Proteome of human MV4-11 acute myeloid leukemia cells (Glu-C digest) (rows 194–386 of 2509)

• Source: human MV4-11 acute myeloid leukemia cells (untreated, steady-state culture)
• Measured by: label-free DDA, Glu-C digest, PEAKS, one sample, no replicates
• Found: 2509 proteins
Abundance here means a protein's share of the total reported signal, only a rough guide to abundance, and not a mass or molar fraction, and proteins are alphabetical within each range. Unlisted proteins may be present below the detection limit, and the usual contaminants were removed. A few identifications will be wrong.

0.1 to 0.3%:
gene	protein_name
B2M	Beta-2-microglobulin
CCT7	T-complex protein 1 subunit eta
COX17	Cytochrome c oxidase copper chaperone
ECHS1	Enoyl-CoA hydratase, mitochondrial
EIF3A	Eukaryotic translation initiation factor 3 subunit A
EIF3I	Eukaryotic translation initiation factor 3 subunit I
KHSRP	Far upstream element-binding protein 2
LETM1	Mitochondrial proton/calcium exchanger protein
MDH1	Malate dehydrogenase, cytoplasmic
PDCD6IP	Programmed cell death 6-interacting protein
PRDX1	Peroxiredoxin-1
PSMC3	26S proteasome regulatory subunit 6A
PTPRC	Receptor-type tyrosine-protein phosphatase C
RPSA	Small ribosomal subunit protein uS2
SF3A2	Splicing factor 3A subunit 2
THRAP3	Thyroid hormone receptor-associated protein 3
TXNDC5	Thioredoxin domain-containing protein 5
TXNL1	Thioredoxin-like protein 1
ZYX	Zyxin

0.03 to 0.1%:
symbol	description
ABCF1	ATP-binding cassette sub-family F member 1
ACAT2	Acetyl-CoA acetyltransferase, cytosolic
ACIN1	Apoptotic chromatin condensation inducer in the nucleus
ADGRE5	Adhesion G protein-coupled receptor E5
ADH5	Alcohol dehydrogenase class-3
AHNAK	Neuroblast differentiation-associated protein AHNAK
AKAP8	A-kinase anchor protein 8
AKR7A2	Aflatoxin B1 aldehyde reductase member 2
ALDH18A1	Delta-1-pyrroline-5-carboxylate synthase
APEX1	DNA repair nuclease/redox regulator APEX1
APOBR	Apolipoprotein B receptor
ARHGAP45	Rho GTPase-activating protein 45
ARPC3	Actin-related protein 2/3 complex subunit 3
ASS1	Argininosuccinate synthase
ATP5F1D	ATP synthase F(1) complex subunit delta, mitochondrial
ATP5ME	ATP synthase F(0) complex subunit e, mitochondrial
ATP5PD	ATP synthase peripheral stalk subunit d, mitochondrial
BASP1	Brain acid soluble protein 1
BCAP31	B-cell receptor-associated protein 31
BCL2L13	Bcl-2-like protein 13
CAND1	Cullin-associated NEDD8-dissociated protein 1
CAPZB	F-actin-capping protein subunit beta
CDC42	Cell division control protein 42 homolog
CLIC4	Chloride intracellular channel protein 4
CLNS1A	Methylosome subunit pICln
CLTB	Clathrin light chain B
CMPK1	UMP-CMP kinase
COLGALT1	Procollagen galactosyltransferase 1
COMT	Catechol O-methyltransferase
COPA	Coatomer subunit alpha
COPB1	Coatomer subunit beta
COPB2	Coatomer subunit beta'
COX5A	Cytochrome c oxidase subunit 5A, mitochondrial
CTSC	Dipeptidyl peptidase 1
CTSD	Cathepsin D
CYRIB	CYFIP-related Rac1 interactor B
DBI	Acyl-CoA-binding protein
DDX21	Nucleolar RNA helicase 2
DDX5	Probable ATP-dependent RNA helicase DDX5
DKC1	H/ACA ribonucleoprotein complex subunit DKC1
DNAJC8	DnaJ homolog subfamily C member 8
DPY30	Protein dpy-30 homolog
EEF1A2	Elongation factor 1-alpha 2
EIF2S1	Eukaryotic translation initiation factor 2 subunit 1
EIF2S2	Eukaryotic translation initiation factor 2 subunit 2
EIF5	Eukaryotic translation initiation factor 5
EIF5B	Eukaryotic translation initiation factor 5B
ENO2	Gamma-enolase
ERH	Enhancer of rudimentary homolog
ERLIN2	Erlin-2
ETFA	Electron transfer flavoprotein subunit alpha, mitochondrial
EZR	Ezrin
FASN	Fatty acid synthase
FKBP3	Peptidyl-prolyl cis-trans isomerase FKBP3
GALK1	Galactokinase
GARS1	Glycine--tRNA ligase
GDI2	Rab GDP dissociation inhibitor beta
GLRX3	Glutaredoxin-3
GMFG	Glia maturation factor gamma
GNB1	Guanine nucleotide-binding protein G(I)/G(S)/G(T) subunit beta-1
H1-4	Histone H1.4
H1-5	Histone H1.5
HADHA	Trifunctional enzyme subunit alpha, mitochondrial
HM13	Signal peptide peptidase
HNRNPA3	Heterogeneous nuclear ribonucleoprotein A3
HNRNPAB	Heterogeneous nuclear ribonucleoprotein A/B
HNRNPH3	Heterogeneous nuclear ribonucleoprotein H3
HSPA1A	Heat shock 70 kDa protein 1A
HSPA4	Heat shock 70 kDa protein 4
HSPB1	Heat shock protein beta-1
IARS1	Isoleucine--tRNA ligase, cytoplasmic
IDH1	Isocitrate dehydrogenase [NADP] cytoplasmic
ITGA5	Integrin alpha-5
KARS1	Lysine--tRNA ligase
KHDRBS1	KH domain-containing, RNA-binding, signal transduction-associated protein 1
LARS1	Leucine--tRNA ligase, cytoplasmic
LMAN1	Protein ERGIC-53
LMNB2	Lamin-B2
LRPPRC	Leucine-rich PPR motif-containing protein, mitochondrial
MANF	Mesencephalic astrocyte-derived neurotrophic factor
MAP4	Microtubule-associated protein 4
MARCKSL1	MARCKS-related protein
MATR3	Matrin-3
MCM2	DNA replication licensing factor MCM2
MCM4	DNA replication licensing factor MCM4
MCM7	DNA replication licensing factor MCM7
NAA10	N-alpha-acetyltransferase 10
NAP1L4	Nucleosome assembly protein 1-like 4
NARS1	Asparagine--tRNA ligase, cytoplasmic
NEDD8	Ubiquitin-like protein NEDD8
NUCB2	Nucleobindin-2
NUDT5	ADP-sugar pyrophosphatase
NUP210	Nuclear pore membrane glycoprotein 210
OTUB1	Ubiquitin thioesterase OTUB1
PAICS	Bifunctional phosphoribosylaminoimidazole carboxylase/phosphoribosylaminoimidazole succinocarboxamide synthetase
PAK2	Serine/threonine-protein kinase PAK 2
PCBP1	Poly(rC)-binding protein 1
PDCD4	Programmed cell death protein 4
PDHA1	Pyruvate dehydrogenase E1 component subunit alpha, somatic form, mitochondrial
PDLIM1	PDZ and LIM domain protein 1
PDS5A	Sister chromatid cohesion protein PDS5 homolog A
PFAS	Phosphoribosylformylglycinamidine synthase
PFDN2	Prefoldin subunit 2
PHGDH	D-3-phosphoglycerate dehydrogenase
PPIB	Peptidyl-prolyl cis-trans isomerase B
PPP2R1A	Serine/threonine-protein phosphatase 2A 65 kDa regulatory subunit A alpha isoform
PRDX2	Peroxiredoxin-2
PRDX6	Peroxiredoxin-6
PRPF8	Pre-mRNA-processing-splicing factor 8
PSAP	Prosaposin
PSMA2	Proteasome subunit alpha type-2
PSMC1	26S proteasome regulatory subunit 4
PSMC2	26S proteasome regulatory subunit 7
PSMC4	26S proteasome regulatory subunit 6B
PSMC5	26S proteasome regulatory subunit 8
PSMD11	26S proteasome non-ATPase regulatory subunit 11
PSME2	Proteasome activator complex subunit 2
PTMA	Prothymosin alpha
PYM1	Partner of Y14 and mago
RAB5C	Ras-related protein Rab-5C
RAB7A	Ras-related protein Rab-7a
RCC1	Regulator of chromosome condensation
RCC2	Protein RCC2
RPA1	Replication protein A 70 kDa DNA-binding subunit
RPA2	Replication protein A 32 kDa subunit
RPL10A	Large ribosomal subunit protein uL1
RPL12	Large ribosomal subunit protein uL11
RPL36	Large ribosomal subunit protein eL36
RPL5	Large ribosomal subunit protein uL18
RPL7	Large ribosomal subunit protein uL30
RPLP2	Large ribosomal subunit protein P2
RPN2	Dolichyl-diphosphooligosaccharide--protein glycosyltransferase subunit 2
RPS13	Small ribosomal subunit protein uS15
RPS25	Small ribosomal subunit protein eS25
RPS26	Small ribosomal subunit protein eS26
RPS27	Small ribosomal subunit protein eS27
RPS27A	Ubiquitin-ribosomal protein eS31 fusion protein
RPS28	Small ribosomal subunit protein eS28
RPS6	Small ribosomal subunit protein eS6
RUVBL2	RuvB-like 2
SARS1	Serine--tRNA ligase, cytoplasmic
SDHA	Succinate dehydrogenase [ubiquinone] flavoprotein subunit, mitochondrial
SET	Protein SET
SF3A1	Splicing factor 3A subunit 1
SF3B1	Splicing factor 3B subunit 1
SF3B3	Splicing factor 3B subunit 3
SFPQ	Splicing factor, proline- and glutamine-rich
SH3BGRL3	SH3 domain-binding glutamic acid-rich-like protein 3
SLC1A4	Neutral amino acid transporter A
SMARCC1	SWI/SNF complex subunit SMARCC1
SMC1A	Structural maintenance of chromosomes protein 1A
SMC3	Structural maintenance of chromosomes protein 3
SNRPA1	U2 small nuclear ribonucleoprotein A'
SNU13	NHP2-like protein 1
SPN	Leukosialin
SRSF7	Serine/arginine-rich splicing factor 7
SSRP1	FACT complex subunit SSRP1
SUN2	SUN domain-containing protein 2
SUPT16H	FACT complex subunit SPT16
TARS1	Threonine--tRNA ligase 1, cytoplasmic
TBCB	Tubulin-folding cofactor B
TMPO	Lamina-associated polypeptide 2, isoform alpha
TMSB10	Thymosin beta-10
TOMM70	Mitochondrial import receptor subunit TOM70
TOP1	DNA topoisomerase 1
TOP2A	DNA topoisomerase 2-alpha
TPT1	Translationally-controlled tumor protein
TRAP1	Heat shock protein 75 kDa, mitochondrial
TRIM25	E3 ubiquitin/ISG15 ligase TRIM25
TTC1	Tetratricopeptide repeat protein 1
U2AF2	Splicing factor U2AF 65 kDa subunit
UQCRC1	Cytochrome b-c1 complex subunit 1, mitochondrial
UQCRH	Cytochrome b-c1 complex subunit 6, mitochondrial
VDAC3	Non-selective voltage-gated ion channel VDAC3